== Rattus norvegicus Atp6v1b2 V-type proton ATPase subunit B, brain isoform ==

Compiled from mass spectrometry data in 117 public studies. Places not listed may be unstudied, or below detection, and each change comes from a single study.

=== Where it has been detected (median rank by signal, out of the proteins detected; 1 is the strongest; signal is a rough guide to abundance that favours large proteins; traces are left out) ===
* visual cortex	#33 of 1900 (1 study)
* medial amygdala	#69 of 4500 (1 study)
* hippocampus	#79 of 4000 (11 studies, middle half 74 to 99)
* neocortex	#81 of 3300 (1 study)
* frontal cortex	#110 of 5800 (2 studies, 95 to 120)
* cerebellum molecular layer	#110 of 5100 (1 study)
* spinal dorsal horn	#62 of 1700 (1 study)
* cerebellar white matter	#110 of 4900 (1 study)
* nucleus accumbens	#140 of 5900 (2 studies, 130 to 140)
* medial prefrontal cortex	#120 of 4500 (1 study)
* NR8383 cells	#110 of 3700 (2 studies, 66 to 160)
* NR8383 macrophages	#75 of 1300 (1 study)
* lateral septum	#140 of 3800 (1 study)
* brain	#130 of 3200 (9 studies, middle half 81 to 140)
* PC12 cells	#140 of 3600 (3 studies, 96 to 190)
* INS-1 cells	#180 of 5000 (1 study)
* spinal cord	#200 of 5500 (4 studies, 120 to 300)
* cortical neurons	#160 of 3300 (2 studies, 140 to 180)
* retina	#70 of 520 (2 studies, 69 to 70)
* kidney	#210 of 4000 (6 studies, 150 to 460)
* oligodendrocyte precursor cells	#200 of 3400 (1 study)
* cerebral cortex	#210 of 3900 (1 study)
* cultured neuronal cells	#270 of 6300 (1 study)
* neurointermediate lobe of pituitary	#290 of 7400 (2 studies, 250 to 340)
* INS-1E cells	#310 of 6300 (2 studies, 310 to 320)
* kidney tubules	#350 of 5900 (1 study)
* trigeminal ganglion	#320 of 4800 (1 study)
* urine	#250 of 1900 (1 study)
* Sertoli cells	#390 of 4400 (1 study)
* thymus	#400 of 3800 (1 study)
* biotube graft	#270 of 1600 (1 study)
* glomerulus	#640 of 6200 (1 study)
* spermatocytes	#540 of 4300 (1 study)
* spermatids	#540 of 4200 (1 study)
* primitive heart tube	#720 of 7100 (1 study)
* heart primordium	#770 of 7200 (1 study)
* INS-1 832/13 cells	#530 of 3200 (1 study)
* bone marrow mesenchymal stromal cells	#850 of 7300 (1 study)
* cardiomyocytes	#600 of 3500 (4 studies, 460 to 880)
* cardiomyocyte-neuron co-culture	#510 of 2500 (1 study)
* prostate	#660 of 3900 (1 study)
* cochlea	#490 of 2000 (1 study)
* C6 cells	#410 of 1300 (1 study)
* submandibular gland	#800 of 4700 (1 study)
* right atrium	#890 of 5700 (1 study)
* ependymal cells	#400 of 1100 (1 study)
* heart ventricle	#550 of 2100 (1 study)
* left atrium	#930 of 5600 (1 study)
* cardiac fibroblasts	#660 of 2800 (1 study)
* lung	#920 of 5100 (3 studies, 710 to 1000)
* left ventricle	#960 of 5400 (1 study)
* right ventricle	#1000 of 5300 (1 study)
* R28 cells	#960 of 4200 (1 study)
* spleen	#800 of 2600 (1 study)
* testis	#860 of 3000 (4 studies, 660 to 1100)
* RCS cells	#960 of 3400 (1 study)
* atrial cardiomyocytes	#1200 of 4400 (1 study)
* heart	#1300 of 4000 (11 studies, middle half 1100 to 1400)
* colon	#870 of 1800 (1 study)
* liver	#1200 of 3300 (13 studies, middle half 1000 to 1400)
* skeletal muscle	#1100 of 2600 (2 studies, 950 to 1200)
* astrocytes	#1300 of 3700 (1 study)
* bronchoalveolar lavage fluid	#690 of 1100 (1 study)
* ovary	#1100 of 2400 (1 study)
* heart left ventricle	#1300 of 3300 (4 studies, 720 to 2200)
* primary hepatocytes	#1300 of 2200 (1 study)

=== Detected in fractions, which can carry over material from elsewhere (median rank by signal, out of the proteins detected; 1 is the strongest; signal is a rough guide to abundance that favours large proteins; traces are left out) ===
* brain, synaptic vesicles	#22 of 2300 (2 studies, 17 to 28)
* prefrontal cortex, synaptosomes	#31 of 1800 (1 study)
* hippocampus, synaptoneurosomes	#46 of 3800 (1 study)
* hippocampus, synaptosomes	#42 of 2100 (1 study)
* prefrontal cortex, non-synaptic mitochondria	#29 of 960 (1 study)
* prefrontal cortex, cytosol	#35 of 1200 (2 studies)
* cultured neurons, membranes	#51 of 2300 (1 study)
* striatum, membranes	#58 of 2400 (1 study)
* frontal cortex, synaptosomes	#120 of 6700 (1 study)
* prefrontal cortex, synaptosol	#53 of 850 (1 study)
* INS-1E cells, cytoplasm	#210 of 6800 (1 study)
* INS-1E cells, nucleus	#310 of 9300 (1 study)
* PC12 cells, culture medium	#160 of 1600 (2 studies, 150 to 170)
* NR8383 cells, culture medium	#97 of 450 (1 study)
* NR8383 macrophages, culture medium	#120 of 540 (1 study)
* cultured neuronal cells, culture medium	#320 of 2900 (1 study)
* outer renal cortex, depleted of abundant proteins	#240 of 1500 (1 study)
* INS-1E cells, membranes	#600 of 9300 (1 study)
* juxtamedullary renal cortex, depleted of abundant proteins	#260 of 1500 (1 study)
* cardiomyocytes, membranes and myofilaments	#360 of 1500 (1 study)
* liver, microsomes	#1400 of 5400 (1 study)
* L6 myoblasts, membranes	#1600 of 6200 (1 study)

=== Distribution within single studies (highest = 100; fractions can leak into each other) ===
* brain 100, kidney 56, spleen 10, lung 7, down to skeletal muscle 5
* kidney 100, testis 15, lung 13, skeletal muscle 9
* brain 100, kidney 76, testis 18, liver 11
* fractions of INS-1E cells: cytoplasm 100, nucleus 86, whole 48, membranes 23

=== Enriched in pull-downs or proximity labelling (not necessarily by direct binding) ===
* AKAP2 immunoprecipitation vs control IgG [anti-AKAP2 immunoprecipitations from primary rat cardiac fibroblasts]: quantified only in AKAP2 IP (n=3)

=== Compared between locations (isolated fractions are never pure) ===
* synaptic vesicle fraction vs synaptosome fraction [Rattus norvegicus brain]: 6.6-fold higher (n=3)
* brain vs liver [Rattus norvegicus]: 8.9-fold higher (n=3)
* C6 glioma cells vs astrocytes [Rattus norvegicus]: quantified only in Astrocytes alone (n=11)
* membrane fraction vs total lysate [Rattus norvegicus INS-1E cells]: 2.4-fold lower (n=3)
* nucleus vs total lysate [Rattus norvegicus INS-1E cells]: 1.6-fold higher (n=3)
* kidney vs lung [Rattus norvegicus]: 8.5-fold higher (n=8, technical repeats)
* kidney vs liver [Rattus norvegicus]: 6.6-fold higher (n=3)
* liver vs brain [Rattus norvegicus]: 18-fold lower (n=8, technical repeats)
* lung vs kidney [Rattus norvegicus]: 8.1-fold lower (n=4)
* leg muscle vs kidney [Rattus norvegicus]: 9.6-fold lower (n=4)
* testis vs liver, both fresh frozen [Rattus norvegicus]: 1.8-fold higher (n=4)
* testis vs kidney [Rattus norvegicus]: 6.5-fold lower (n=4)
* testis vs liver [Rattus norvegicus]: 1.6-fold higher (n=3)